Title: pges-2 (ProstaGlandin E Synthase homolog) in Caenorhabditis elegans

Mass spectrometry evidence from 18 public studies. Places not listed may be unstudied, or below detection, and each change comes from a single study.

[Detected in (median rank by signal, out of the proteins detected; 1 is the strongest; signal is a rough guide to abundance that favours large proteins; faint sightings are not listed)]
  young adult  no. 1100 of 5200 (2 studies, 960 to 1300)
  whole animal  no. 1400 of 5000 (3 studies, 1100 to 1600)
  larva  no. 1200 of 3300 (1 study)
  adult worm  no. 1100 of 2100 (1 study)
  whole organism  no. 1800 of 4500 (5 studies, 1200 to 2000)
  whole body  no. 2000 of 5100 (4 studies, 1400 to 2200)
  intestine  no. 1400 of 2100 (1 study)
  gonad  no. 1500 of 2500 (1 study)
  dauer larva  no. 2100 of 3100 (1 study)

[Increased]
  L3 larvae (exiting dauer) vs dauer larvae, in whole daf-2(e1370) mutant Caenorhabditis elegans larvae: 5.3× (n=3)

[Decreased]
  adult day 10 vs adult day 1, in single whole adult Caenorhabditis elegans worms: 1.7× (n=10)
  adult day 5 vs adult day 1, in single whole adult Caenorhabditis elegans worms: 2× (n=11)
  UV-B (60 mJ/cm2, 6 h) vs mock treatment, in whole L1 larvae of Caenorhabditis elegans (wild type N2): 1.7× (n=5)
  ufd-3 mutant vs wild type, in whole Caenorhabditis elegans worms: 1.5× (n=3)
  day 5 vs day 1 of adulthood, wild type, in whole adult C. elegans worms: 3.7× (n=4)
  day 15 vs day 1 of adulthood, wild type, in whole adult C. elegans worms: 2.3× (n=4)
  200 µg/mL silica nanoparticles vs water mock control, in whole 4-day-old adult Caenorhabditis elegans EG1285 unc-47p::GFP GABAergic reporter worms: 1.8× (n=6)